== Caenorhabditis elegans Arginase (argn-1) ==

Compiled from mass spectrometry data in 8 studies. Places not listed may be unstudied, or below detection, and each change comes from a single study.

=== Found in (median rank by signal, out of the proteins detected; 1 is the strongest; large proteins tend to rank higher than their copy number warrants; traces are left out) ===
whole organism; no. 1100 of 5200 (2 studies, 1000 to 1300)
whole animal; no. 1700 of 4700 (4 studies, 1200 to 1700)

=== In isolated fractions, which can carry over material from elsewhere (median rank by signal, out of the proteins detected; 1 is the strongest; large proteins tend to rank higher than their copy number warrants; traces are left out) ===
whole animal, insoluble fraction; no. 1100 of 3900 (1 study)

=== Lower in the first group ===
whole 4-day-old adult Caenorhabditis elegans EG1285 unc-47p::GFP GABAergic reporter worms | 200 µg/mL silica nanoparticles vs water mock control | 2.9× (n=6)
whole wild-type Caenorhabditis elegans worms grown on E. coli | metformin (100 mM) vs untreated, in wild-type worms | 2.3× (n=3)

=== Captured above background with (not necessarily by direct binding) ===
GFP-Trap pull-downs from Caenorhabditis elegans | GCN-1 pull-down vs N2 control | quantified only in GCN-1 IP (n=3)